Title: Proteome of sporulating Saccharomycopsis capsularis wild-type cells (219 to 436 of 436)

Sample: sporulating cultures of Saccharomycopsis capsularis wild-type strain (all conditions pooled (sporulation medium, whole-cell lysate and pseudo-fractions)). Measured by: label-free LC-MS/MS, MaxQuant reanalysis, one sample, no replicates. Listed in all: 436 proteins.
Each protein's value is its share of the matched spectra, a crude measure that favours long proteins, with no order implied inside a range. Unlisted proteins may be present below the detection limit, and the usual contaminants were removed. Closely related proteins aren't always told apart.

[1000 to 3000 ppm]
ADI1 (Acireductone dioxygenase); DASC09_008580 (High-mobility group nucleosome-binding protein); DASC09_009370 (Phosphomannomutase); DASC09_011280 (CCT-theta); DASC09_014330 (RP41); DASC09_015400 (26S proteasome regulatory subunit RPN1); DASC09_018550 (Ras-related protein SEC4); DASC09_019330 (Ornithine aminotransferase); DASC09_019350 (T-complex protein 1 subunit eta); DASC09_032200 (L17A); DASC09_033790 (D-arabinitol 2-dehydrogenase [ribulose-forming]); DASC09_034550 (Mitochondrial import inner membrane translocase subunit TIM14); DASC09_042280 (Peptidase M24 domain-containing protein); DASC09_042400 (Rho family GTPase); DASC09_046440 (Proteasome regulatory particle lid subunit); DASC09_048570 (Isocitrate dehydrogenase); DASC09_050740 (phosphoglucomutase (alpha-D-glucose-1,6-bisphosphate-dependent)); DASC09_059410 (Serine/threonine-protein phosphatase).

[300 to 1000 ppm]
BNA1 (3-hydroxyanthranilate 3,4-dioxygenase); DASC09_000240 (Protein phosphatase 2A structural subunit); DASC09_000520 (Dolichyl-diphosphooligosaccharide--protein glycosyltransferase subunit STT3); DASC09_000900 (PCI domain-containing protein); DASC09_001260 (Carbamoyl phosphate synthase arginine-specific small chain); DASC09_001550 (Histone H3); DASC09_001610 (Dynamin-related GTPase); DASC09_001790 (Chorismate synthase); DASC09_002310 (Ribosomal 60S subunit protein L34A); DASC09_002860 (Translation initiation factor RLI1); DASC09_003060 (Cox11 protein); DASC09_003190 (Mannose-6-phosphate isomerase); DASC09_003410 (ATP phosphoribosyltransferase); DASC09_004060 (AAA family ATPase); DASC09_004210 (Trehalose-phosphatase); DASC09_004660 (Dipeptidyl peptidase 3); DASC09_004900 (T-complex protein 1 subunit alpha); DASC09_005790 (COPII subunit); DASC09_006630 (FACT complex subunit); DASC09_006660 (Deoxyuridine 5'-triphosphate nucleotidohydrolase); DASC09_006700 (Altered inheritance of mitochondria protein 9, mitochondrial); DASC09_006760 (Coatomer subunit alpha); DASC09_006830 (E3 ubiquitin-protein ligase); DASC09_007030 (Ribosomal 40S subunit protein S16B); DASC09_007470 (E3 ubiquitin ligase complex SCF subunit); DASC09_007580 (Ribosomal 60S subunit protein L35B); DASC09_007590 (RING-type E3 ubiquitin transferase); DASC09_007860 (Serine hydroxymethyltransferase); DASC09_008250 (Pse1 protein); DASC09_008300 (ATP synthase subunit 4).
DASC09_009530 (Vesicular-fusion protein SEC18); DASC09_010410 (Valine--tRNA ligase, mitochondrial); DASC09_011190 (V-type proton ATPase subunit F); DASC09_011480 (Ent3 protein); DASC09_011560 (Eukaryotic translation initiation factor 3 subunit D); DASC09_011670 (Thymidylate synthase); DASC09_011730 (Dck1 protein); DASC09_011770 (quinol--cytochrome-c reductase); DASC09_012070 (Phosphotransferase); DASC09_013110 (Tryptophan--tRNA ligase, cytoplasmic); DASC09_013710 (Phosphoribosylaminoimidazole carboxylase); DASC09_014160 (Ubiquinol--cytochrome-c reductase subunit); DASC09_014200 (Protein transport protein SEC23); DASC09_014410 (Did2 protein); DASC09_014710 (Methenyltetrahydrofolate cyclohydrolase); DASC09_014940 (Methionine aminopeptidase); DASC09_015430 (Oxysterol-binding protein related protein); DASC09_015600 (Clathrin light chain); DASC09_015790 (Tda3 protein); DASC09_016170 (Cytochrome c isoform 1); DASC09_016780 (NAD-dependent epimerase/dehydratase domain-containing protein); DASC09_017370 (ATP-dependent bile acid permease); DASC09_017450 (Mannosyltransferase complex subunit); DASC09_018230 (arginine--tRNA ligase); DASC09_018240 (Ribosomal 40S subunit protein S13); DASC09_018650 (Phenylalanine--tRNA ligase beta subunit); DASC09_019000 (Ketol-acid reductoisomerase, mitochondrial); DASC09_019470 (Carboxypeptidase); DASC09_019600 (Inosine-5'-monophosphate dehydrogenase); DASC09_020820 (Cystathionine beta-synthase).
DASC09_020860 (Proteasome regulatory particle lid subunit); DASC09_021150 (NADH:ubiquinone oxidoreductase intermediate-associated protein 30 domain-containing protein); DASC09_021200 (DNA-directed RNA polymerase subunit beta); DASC09_021290 (phenylalanine--tRNA ligase); DASC09_021430 (Eukaryotic translation initiation factor 3 subunit L); DASC09_021570 (Ribosomal eL28/Mak16 domain-containing protein); DASC09_022100 (Replication factor C subunit 2); DASC09_022120 (DNA-directed RNA polymerase); DASC09_022180 (Small ribosomal subunit protein uS10); DASC09_022390 (Eukaryotic translation initiation factor 5B); DASC09_022570 (ATP synthase subunit d, mitochondrial); DASC09_022600 (26S proteasome regulatory subunit 6B homolog); DASC09_022750 (Glycerol-3-phosphate dehydrogenase); DASC09_023230 (Transaldolase); DASC09_023570 (Superoxide dismutase); DASC09_023700 (Sphingolipid long chain base-responsive protein PIL1); DASC09_023780 (Cell division control protein 10); DASC09_024510 (Negative regulator of the PHO system); DASC09_024530 (Signal recognition particle 54 kDa protein); DASC09_024660 (Farnesyl pyrophosphate synthase); DASC09_025790 (Translation initiation factor eIF2 subunit alpha); DASC09_025870 (DNA-directed RNA polymerase II core subunit); DASC09_026330 (Arf family GTPase); DASC09_026340 (40S ribosomal protein S7); DASC09_027020 (Cytochrome b5 heme-binding domain-containing protein); DASC09_027070 (Saccharopine dehydrogenase); DASC09_027130 (Gal83 protein); DASC09_027300 (Csr1 protein); DASC09_027480 (coproporphyrinogen oxidase); DASC09_027730 (GTPase-activating protein).
DASC09_027820 (glucan endo-1,3-beta-D-glucosidase); DASC09_027840 (Phosphotransferase); DASC09_027870 (sphingolipid C(9)-methyltransferase); DASC09_028610 (GTPase-activating protein); DASC09_028880 (Endonuclease LCL3); DASC09_029910 (Snd3 protein); DASC09_030380 (M-AAA protease subunit); DASC09_031470 (Cyclin-dependent kinase 1); DASC09_031670 (Squalene monooxygenase); DASC09_031850 (Rab family GTPase); DASC09_032490 (Serine/threonine-protein phosphatase); DASC09_033580 (Ubiquitin-like domain-containing protein); DASC09_033780 (Mitochondrial import inner membrane translocase subunit); DASC09_034220 (Glycolipid transfer protein domain-containing protein); DASC09_034320 (Uncharacterized protein); DASC09_035410 (Replication factor C subunit 3); DASC09_035980 (Survival protein SurE-like phosphatase/nucleotidase domain-containing protein); DASC09_035990 (Zim17 protein); DASC09_036090 (ATP-dependent RNA helicase DBP5); DASC09_036170 (E1 ubiquitin-activating enzyme); DASC09_036420 (4Fe-4S ferredoxin-type domain-containing protein); DASC09_036440 (Aldehyde dehydrogenase 5, mitochondrial); DASC09_036550 (argininosuccinate lyase); DASC09_036970 (V-type proton ATPase subunit D); DASC09_037340 (mitochondrial processing peptidase); DASC09_037530 (Pumilio homology domain family member 3); DASC09_038020 (Elongation factor 1 alpha-like protein); DASC09_038700 (Guanine nucleotide exchange factor); DASC09_038860 (Protein-arginine N-methyltransferase); DASC09_038930 (Peptidyl-prolyl cis-trans isomerase).
DASC09_038970 (Hypoxanthine phosphoribosyltransferase); DASC09_039510 (Dolichyl-diphosphooligosaccharide--protein glycosyltransferase subunit WBP1); DASC09_039720 (Histone chaperone); DASC09_039940 (sterol 14alpha-demethylase); DASC09_040440 (Dolichol-phosphate mannosyltransferase subunit 1); DASC09_041510 (Prohibitin); DASC09_041820 (Uncharacterized protein); DASC09_041900 (Serine/threonine-protein phosphatase); DASC09_042110 (Phosphatidyl synthase); DASC09_042560 (Proteasome core particle subunit alpha 1); DASC09_042690 (Trehalose-6-phosphate synthase); DASC09_043090 (Adenyl-nucleotide exchange factor); DASC09_043100 (Translation termination factor eRF1); DASC09_043380 (Cysteine desulfurase, mitochondrial); DASC09_044500 (proteasome endopeptidase complex); DASC09_044850 (Proteasome regulatory particle base subunit); DASC09_045290 (Mitochondrial import inner membrane translocase subunit); DASC09_045680 (Protein transporter); DASC09_045710 (fumarate hydratase); DASC09_045850 (ATP-binding cassette family ATPase); DASC09_046330 (Eukaryotic translation initiation factor 5A); DASC09_046680 (Probable electron transfer flavoprotein subunit beta); DASC09_046740 (Chromatin-silencing transcriptional regulator); DASC09_047060 (T-complex protein 1 subunit epsilon); DASC09_047580 (Pentafunctional AROM polypeptide); DASC09_047680 (Nsr1 protein); DASC09_048130 (Hexose transporter); DASC09_048640 (Aminotransferase); DASC09_048800 (Aha1 protein); DASC09_048920 (LSM complex subunit LSm2).
DASC09_048940 (uS12 prolyl 3,4-dihydroxylase); DASC09_048980 (Gvp36 protein); DASC09_049070 (Argininosuccinate synthase); DASC09_049230 (Peptidyl-prolyl cis-trans isomerase); DASC09_049890 (Histidine--tRNA ligase, mitochondrial); DASC09_050050 (low-specificity L-threonine aldolase); DASC09_050260 (Ribosomal protein L37); DASC09_050310 (Cub1 protein); DASC09_050550 (thioredoxin-dependent peroxiredoxin); DASC09_050630 (Adenosine kinase); DASC09_051270 (H(+)-transporting V1 sector ATPase subunit E); DASC09_051710 (Septin); DASC09_052620 (rRNA-processing protein); DASC09_052900 (Acyl carrier protein); DASC09_052910 (Oxysterol-binding protein related protein); DASC09_053080 (Nascent polypeptide-associated complex subunit alpha); DASC09_053930 (Translation initiation factor eIF1); DASC09_054000 (Hek2 protein); DASC09_054560 (Ribosomal 60S subunit protein L21A); DASC09_055510 (DNA-directed RNA polymerase); DASC09_055650 (Gim5 protein); DASC09_055850 (Mss51 protein); DASC09_056540 (Ribosomal 60S subunit protein L42B); DASC09_056940 (Septin); DASC09_057010 (Trs33 protein); DASC09_057200 (Cell division control protein 42); DASC09_057330 (Guanylate kinase); DASC09_057350 (Ecm33 protein); DASC09_057830 (60S ribosomal protein L29); DASC09_058050 (L-lactate dehydrogenase (cytochrome)).
DASC09_058130 (Autophagy-related protein); DASC09_059120 (Coatomer subunit gamma); DASC09_060330 (Prohibitin); DASC09_060510 (Ggc1 protein); DASC09_060540 (Acyl-CoA desaturase); DASC09_061050 (Small ribosomal subunit protein uS4m); DASC09_061420 (Ras family GTPase); DASC09_061790 (Histidine biosynthesis trifunctional protein); DASC09_062050 (Acetyl-coenzyme A synthetase); DASC09_062210 (Ribonucleotide-diphosphate reductase subunit); DASC09_062590 (ATP-dependent RNA helicase DBP2); DASC09_063360 (Mannose-1-phosphate guanyltransferase); DASC09_063410 (glutamate--tRNA ligase); DASC09_064200 (Monothiol glutaredoxin); ERB1 (Ribosome biogenesis protein ERB1); I7AW10 (DNA-directed RNA polymerase subunit); MAP2 (Methionine aminopeptidase 2); MEF1 (Elongation factor G, mitochondrial); NIP1 (Eukaryotic translation initiation factor 3 subunit C); TIF34 (Eukaryotic translation initiation factor 3 subunit I).